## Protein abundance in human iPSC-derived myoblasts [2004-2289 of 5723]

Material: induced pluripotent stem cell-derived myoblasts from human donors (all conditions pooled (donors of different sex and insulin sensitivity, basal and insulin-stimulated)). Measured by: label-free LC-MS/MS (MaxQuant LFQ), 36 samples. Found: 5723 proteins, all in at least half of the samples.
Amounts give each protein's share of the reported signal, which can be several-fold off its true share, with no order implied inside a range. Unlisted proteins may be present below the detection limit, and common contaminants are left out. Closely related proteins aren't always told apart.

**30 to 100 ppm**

| Gene | Name |
| --- | --- |
| AARS2 | Alanine--tRNA ligase, mitochondrial |
| AARSD1 | Alanyl-tRNA editing protein Aarsd1 |
| AASS | Alpha-aminoadipic semialdehyde synthase, mitochondrial |
| ABHD11 | sn-1-specific diacylglycerol lipase ABHD11 |
| ACOX1 | Peroxisomal acyl-coenzyme A oxidase 1 |
| ACSF2 | Medium-chain acyl-CoA ligase ACSF2, mitochondrial |
| ACTR1B | Beta-centractin |
| ACY1 | Aminoacylase-1 |
| ADPGK | ADP-dependent glucokinase |
| AHCYL1 | S-adenosylhomocysteine hydrolase-like protein 1 |
| AK4 | Adenylate kinase 4, mitochondrial |
| AKR1C2 | Aldo-keto reductase family 1 member C2 |
| AMPD2 | AMP deaminase 2 |
| AP2S1 | AP-2 complex subunit sigma |
| AP3M1 | AP-3 complex subunit mu-1 |
| AQR | RNA helicase aquarius |
| ARFGAP1 | ADP-ribosylation factor GTPase-activating protein 1 |
| ARFGAP2 | ADP-ribosylation factor GTPase-activating protein 2 |
| ARFGEF1 | Brefeldin A-inhibited guanine nucleotide-exchange protein 1 |
| ARFIP1 | Arfaptin-1 |
| ARGLU1 | Arginine and glutamate-rich protein 1 |
| ARHGEF1 | Rho guanine nucleotide exchange factor 1 |
| ARID2 | AT-rich interactive domain-containing protein 2 |
| ARL1 | ADP-ribosylation factor-like protein 1 |
| ARMC9 | LisH domain-containing protein ARMC9 |
| ARPP19 | cAMP-regulated phosphoprotein 19 |
| ASPH | Aspartyl/asparaginyl beta-hydroxylase |
| ASS1 | Argininosuccinate synthase |
| ATL2 | Atlastin-2 |
| ATP1B1 | Sodium/potassium-transporting ATPase subunit beta-1 |
| ATP2B4 | Plasma membrane calcium-transporting ATPase 4 |
| ATP5F1D | ATP synthase F(1) complex subunit delta, mitochondrial |
| ATP5ME | ATP synthase F(0) complex subunit e, mitochondrial |
| ATP6V1G1 | V-type proton ATPase subunit G 1 |
| ATP6V1H | V-type proton ATPase subunit H |
| ATXN2 | Ataxin-2 |
| B4DLN1 | Mitochondrial dicarboxylate carrier |
| BCKDHA | 2-oxoisovalerate dehydrogenase subunit alpha, mitochondrial |
| BICD2 | Protein bicaudal D homolog 2 |
| BOP1 | Ribosome biogenesis protein BOP1 |
| BPNT2 | Golgi-resident adenosine 3',5'-bisphosphate 3'-phosphatase |
| BRCC3 | Lys-63-specific deubiquitinase BRCC36 |
| C11orf54 | Ester hydrolase C11orf54 |
| CAV2 | Caveolin-2 |
| CAVIN3 | Caveolae-associated protein 3 |
| CCDC137 | Coiled-coil domain-containing protein 137 |
| CCDC22 | Coiled-coil domain-containing protein 22 |
| CCDC50 | Coiled-coil domain-containing protein 50 |
| CD151 | CD151 antigen |
| CD276 | CD276 antigen |
| CD63 | CD63 antigen |
| CD81 | CD81 antigen |
| CDK5RAP3 | CDK5 regulatory subunit-associated protein 3 |
| CELF2 | CUGBP Elav-like family member 2 |
| CHLSN | Protein cholesin |
| CHP1 | Calcineurin B homologous protein 1 |
| CLPB | Mitochondrial disaggregase |
| CLTB | Clathrin light chain B |
| CNPY3 | Protein canopy homolog 3 |
| COL2A1 | Collagen alpha-1(II) chain |
| COL5A2 | Collagen alpha-2(V) chain |
| COL6A2 | Collagen alpha-2(VI) chain |
| COX7A2 | Cytochrome c oxidase subunit 7A2, mitochondrial |
| CPSF2 | Cleavage and polyadenylation specificity factor subunit 2 |
| CPSF3 | Cleavage and polyadenylation specificity factor subunit 3 |
| CSNK1A1/CSNK1A1L | Casein kinase I isoform alpha |
| CTR9 | RNA polymerase-associated protein CTR9 homolog |
| CUL5 | Cullin-5 |
| CUL7 | Cullin-7 |
| CUX1 | Homeobox protein cut-like 1 |
| DAP3 | Small ribosomal subunit protein mS29 |
| DCTN3 | Dynactin subunit 3 |
| DDI2 | Protein DDI1 homolog 2 |
| DDX47 | Probable ATP-dependent RNA helicase DDX47 |
| DDX56 | Probable ATP-dependent RNA helicase DDX56 |
| DHCR7 | 7-dehydrocholesterol reductase |
| DLGAP4 | Disks large-associated protein 4 |
| DNAJA3 | DnaJ homolog subfamily A member 3, mitochondrial |
| DNAJC10 | DnaJ homolog subfamily C member 10 |
| DRG2 | Developmentally-regulated GTP-binding protein 2 |
| DYNC2H1 | Cytoplasmic dynein 2 heavy chain 1 |
| EBNA1BP2 | Probable rRNA-processing protein EBP2 |
| EEFSEC | Selenocysteine-specific elongation factor |
| EIF2B5 | Translation initiation factor eIF2B subunit epsilon |
| EMC8 | ER membrane protein complex subunit 8 |
| ENDOD1 | Endonuclease domain-containing 1 protein |
| ENY2 | Transcription and mRNA export factor ENY2 |
| EPPK1 | Epiplakin |
| ERBIN | Erbin |
| ERC1 | ELKS/Rab6-interacting/CAST family member 1 |
| ERLIN2 | Erlin-2 |
| EXOC5 | Exocyst complex component 5 |
| EXOC7 | Exocyst complex component 7 |
| EXOSC4 | Exosome complex component RRP41 |
| FAM120A | Constitutive coactivator of PPAR-gamma-like protein 1 |
| FBXO22 | F-box only protein 22 |
| FIS1 | Mitochondrial fission 1 protein |
| FNTA | Protein farnesyltransferase/geranylgeranyltransferase type-1 subunit alpha |
| FSTL1 | Follistatin-related protein 1 |
| FTSJ3 | pre-rRNA 2'-O-ribose RNA methyltransferase FTSJ3 |
| GAR1 | H/ACA ribonucleoprotein complex subunit 1 |
| GATAD2A | Transcriptional repressor p66-alpha |
| GCLC | Glutamate--cysteine ligase catalytic subunit |
| GIGYF2 | GRB10-interacting GYF protein 2 |
| GMPPA | Mannose-1-phosphate guanylyltransferase regulatory subunit alpha |
| GMPR2 | GMP reductase 2 |
| GNG12 | Guanine nucleotide-binding protein G(I)/G(S)/G(O) subunit gamma-12 |
| GNL1 | Guanine nucleotide-binding protein-like 1 |
| GYG1 | Glycogenin-1 |
| HCCS | Holocytochrome c-type synthase |
| HDAC1 | Histone deacetylase 1 |
| HEBP1 | Heme-binding protein 1 |
| HERC4 | Probable E3 ubiquitin-protein ligase HERC4 |
| HIBADH | 3-hydroxyisobutyrate dehydrogenase, mitochondrial |
| HINT2 | Adenosine 5'-monophosphoramidase HINT2 |
| HK2 | Hexokinase-2 |
| HMGA2 | High mobility group protein HMGI-C |
| HSBP1 | Heat shock factor-binding protein 1 |
| HSPA4L | Heat shock 70 kDa protein 4L |
| INTS3 | Integrator complex subunit 3 |
| IPO11 | Importin-11 |
| ITSN1 | Intersectin-1 |
| KDM1A | Lysine-specific histone demethylase 1A |
| KIAA1217 | Sickle tail protein homolog |
| KIF1A | Kinesin-like protein KIF1A |
| LAMTOR1 | Ragulator complex protein LAMTOR1 |
| LCMT1 | Leucine carboxyl methyltransferase 1 |
| LGMN | Legumain |
| LIG3 | DNA ligase 3 |
| LMCD1 | LIM and cysteine-rich domains protein 1 |
| LSM14A | Protein LSM14 homolog A |
| LSM3 | U6 snRNA-associated Sm-like protein LSm3 |
| LSM6 | U6 snRNA-associated Sm-like protein LSm6 |
| MACROD1 | ADP-ribose glycohydrolase MACROD1 |
| MAPK3 | Mitogen-activated protein kinase 3 |
| MDC1 | Mediator of DNA damage checkpoint protein 1 |
| MECR | Enoyl-[acyl-carrier-protein] reductase, mitochondrial |
| MEST | Mesoderm-specific transcript homolog protein |
| METTL3 | N(6)-adenosine-methyltransferase catalytic subunit METTL3 |
| MICALL1 | MICAL-like protein 1 |
| MKI67 | Proliferation marker protein Ki-67 |
| MPHOSPH10 | U3 small nucleolar ribonucleoprotein protein MPP10 |
| MRE11 | Double-strand break repair protein MRE11 |
| MRI1 | Methylthioribose-1-phosphate isomerase |
| MRPL17 | Large ribosomal subunit protein bL17m |
| MRPL38 | Large ribosomal subunit protein mL38 |
| MRPL44 | Large ribosomal subunit protein mL44 |
| MRPS25 | Small ribosomal subunit protein mS25 |
| MRPS28 | Small ribosomal subunit protein bS1m |
| MRPS31 | Small ribosomal subunit protein mS31 |
| MRPS35 | Small ribosomal subunit protein mS35 |
| MRPS5 | Small ribosomal subunit protein uS5m |
| MTCL1 | Microtubule cross-linking factor 1 |
| MYDGF | Myeloid-derived growth factor |
| NFKB2 | Nuclear factor NF-kappa-B p100 subunit |
| NFS1 | Cysteine desulfurase |
| NIFK | MKI67 FHA domain-interacting nucleolar phosphoprotein |
| NOC2L | Nucleolar complex protein 2 homolog |
| NOTCH2 | Neurogenic locus notch homolog protein 2 |
| NUDT9 | ADP-ribose pyrophosphatase, mitochondrial |
| NUP188 | Nucleoporin NUP188 |
| NUP35 | Nucleoporin NUP35 |
| OSBPL8 | Oxysterol-binding protein-related protein 8 |
| PACSIN3 | Protein kinase C and casein kinase substrate in neurons protein 3 |
| PALS2 | Protein PALS2 |
| PANK4 | 4'-phosphopantetheine phosphatase |
| PBRM1 | Protein polybromo-1 |
| PBXIP1 | Pre-B-cell leukemia transcription factor-interacting protein 1 |
| PC | Pyruvate carboxylase, mitochondrial |
| PCM1 | Pericentriolar material 1 protein |
| PCYT2 | Ethanolamine-phosphate cytidylyltransferase |
| PDCL3 | Phosducin-like protein 3 |
| PELO | Protein pelota homolog |
| PES1 | Pescadillo homolog |
| PGP | Glycerol-3-phosphate phosphatase |
| PHF6 | PHD finger protein 6 |
| PIGS | GPI-anchor transamidase component PIGS |
| PIP4K2A | Phosphatidylinositol 5-phosphate 4-kinase type-2 alpha |
| PKP2 | Plakophilin-2 |
| POLDIP3 | Polymerase delta-interacting protein 3 |
| POLR1C | DNA-directed RNA polymerases I and III subunit RPAC1 |
| POLR2C | DNA-directed RNA polymerase II subunit RPB3 |
| POLR2H | DNA-directed RNA polymerases I, II, and III subunit RPABC3 |
| PPCS | Phosphopantothenate--cysteine ligase |
| PPIH | Peptidyl-prolyl cis-trans isomerase H |
| PPM1A | Protein phosphatase 1A |
| PPP1R18 | Phostensin |
| PPP2R1B | Serine/threonine-protein phosphatase 2A 65 kDa regulatory subunit A beta isoform |
| PPP4C | Serine/threonine-protein phosphatase 4 catalytic subunit |
| PRKAG1 | 5'-AMP-activated protein kinase subunit gamma-1 |
| PRRC2A | Protein PRRC2A |
| PSMB8 | Proteasome subunit beta type-8 |
| PSMF1 | Proteasome inhibitor PI31 subunit |
| PTCD1/ATP5MF | Pentatricopeptide repeat-containing protein 1, mitochondrial |
| PTGFRN | Prostaglandin F2 receptor negative regulator |
| PTK2 | Focal adhesion kinase 1 |
| RAB1B/RAB1C | Ras-related protein Rab-1B |
| RAB35 | Ras-related protein Rab-35 |
| RAB8A | Ras-related protein Rab-8A |
| RANBP3 | Ran-binding protein 3 |
| RBM12B | RNA-binding protein 12B |
| RBM17 | Splicing factor 45 |
| RBM28 | RNA-binding protein 28 |
| REPS1 | RalBP1-associated Eps domain-containing protein 1 |
| RER1 | Protein RER1 |
| RFC5 | Replication factor C subunit 5 |
| RHOT2 | Mitochondrial Rho GTPase 2 |
| RNF114 | E3 ubiquitin-protein ligase RNF114 |
| RNF214 | RING finger protein 214 |
| RNPS1 | RNA-binding protein with serine-rich domain 1 |
| RPL7L1 | Ribosomal protein uL30-like |
| RPS10 | Small ribosomal subunit protein eS10 |
| RPS6KA1 | Ribosomal protein S6 kinase alpha-1 |
| RRAGC | Ras-related GTP-binding protein C |
| RRAS | Ras-related protein R-Ras |
| RRS1 | Ribosome biogenesis regulatory protein homolog |
| RTCA | RNA 3'-terminal phosphate cyclase |
| SACM1L | Phosphatidylinositol-3-phosphatase SAC1 |
| SCAF8 | SR-related and CTD-associated factor 8 |
| SCCPDH | Saccharopine dehydrogenase-like oxidoreductase |
| SEC63 | Translocation protein SEC63 homolog |
| SELENBP1 | Methanethiol oxidase |
| SEPTIN8 | Septin-8 |
| SERPINB1 | Leukocyte elastase inhibitor |
| SHC1 | SHC-transforming protein 1 |
| SLC20A2 | Sodium-dependent phosphate transporter 2 |
| SLC2A3 | Solute carrier family 2, facilitated glucose transporter member 3 |
| SNX27 | Sorting nexin-27 |
| SPATS2L | SPATS2-like protein |
| SPECC1L | Cytospin-A |
| SPTBN2 | Spectrin beta chain, non-erythrocytic 2 |
| SRPK1 | SRSF protein kinase 1 |
| STRN3 | Striatin-3 |
| STX12 | Syntaxin-12 |
| STXBP3 | Syntaxin-binding protein 3 |
| SUGP2 | SURP and G-patch domain-containing protein 2 |
| TACO1 | Translational activator of cytochrome c oxidase 1 |
| TARS2 | Threonine--tRNA ligase, mitochondrial |
| TAX1BP3 | Tax1-binding protein 3 |
| TBC1D13 | TBC1 domain family member 13 |
| TBL3 | Transducin beta-like protein 3 |
| TCAF1 | TRPM8 channel-associated factor 1 |
| TCEA1 | Transcription elongation factor A protein 1 |
| TLN2 | Talin-2 |
| TM9SF4 | Transmembrane 9 superfamily member 4 |
| TMEM205 | Transmembrane protein 205 |
| TNNC2 | Troponin C, skeletal muscle |
| TNNT3 | Troponin T, fast skeletal muscle |
| TOM1 | Target of Myb1 membrane trafficking protein |
| TOMM34 | Mitochondrial import receptor subunit TOM34 |
| TOP2A | DNA topoisomerase 2-alpha |
| TP53I11 | Tumor protein p53-inducible protein 11 |
| TRAFD1 | TRAF-type zinc finger domain-containing protein 1 |
| TRIP13 | Pachytene checkpoint protein 2 homolog |
| TRIP4 | Activating signal cointegrator 1 |
| TSFM | Elongation factor Ts, mitochondrial |
| TTC1 | Tetratricopeptide repeat protein 1 |
| TUBGCP2 | Gamma-tubulin complex component 2 |
| TWF1 | Twinfilin-1 |
| UAP1 | UDP-N-acetylhexosamine pyrophosphorylase |
| UBA5 | Ubiquitin-like modifier-activating enzyme 5 |
| UBE3A | Ubiquitin-protein ligase E3A |
| UBQLN4 | Ubiquilin-4 |
| UBXN7 | UBX domain-containing protein 7 |
| UFC1 | Ubiquitin-fold modifier-conjugating enzyme 1 |
| UFM1 | Ubiquitin-fold modifier 1 |
| UNC45B | Protein unc-45 homolog B |
| USP10 | Ubiquitin carboxyl-terminal hydrolase 10 |
| UTP15 | U3 small nucleolar RNA-associated protein 15 homolog |
| VAMP8 | Vesicle-associated membrane protein 8 |
| VCAN | Versican core protein |
| VCPIP1 | Deubiquitinating protein VCPIP1 |
| VIPAS39 | Spermatogenesis-defective protein 39 homolog |
| VPS13D | Intermembrane lipid transfer protein VPS13D |
| VPS16 | Vacuolar protein sorting-associated protein 16 homolog |
| VPS33A | Vacuolar protein sorting-associated protein 33A |
| VPS4A | Vacuolar protein sorting-associated protein 4A |
| WDR26 | WD repeat-containing protein 26 |
| WDR5 | WD repeat-containing protein 5 |
| XAB2 | Pre-mRNA-splicing factor SYF1 |
| XRCC1 | DNA repair protein XRCC1 |
| YARS2 | Tyrosine--tRNA ligase, mitochondrial |
| YTHDF2 | YTH domain-containing family protein 2 |
| ZCCHC3 | Zinc finger CCHC domain-containing protein 3 |
| ZNF326 | DBIRD complex subunit ZNF326 |
| ZNF512 | Zinc finger protein 512 |